Os08g0231400_1, Germin-like protein, Zea mays [A0A3L6G5N6]

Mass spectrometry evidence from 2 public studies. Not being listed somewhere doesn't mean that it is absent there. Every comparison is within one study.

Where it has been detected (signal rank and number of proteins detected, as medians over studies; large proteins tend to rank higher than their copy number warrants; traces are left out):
* callus [no. 280 of 1400 (1 study)]

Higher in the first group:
* callus induced from immature embryo (one month) vs immature embryo [callus induced in culture from immature zygotic embryos of maize Tuxpeño VS-535 vs immature zygotic embryos of maize Tuxpeño VS-535]: quantified only in Callus from immature (n=3)
* callus induced from mature embryo (one month) vs mature embryo [callus induced in culture from mature zygotic embryos of maize Tuxpeño VS-535 vs mature zygotic embryos of maize Tuxpeño VS-535]: quantified only in Callus from mature (n=3)
* drought (40% field capacity) vs ambient moisture (80% field capacity), both with autoclaved inoculum [roots of greenhouse-grown maize plants inoculated with Andropogon virginicus soil rhizobiota]: 4.7x (n=3)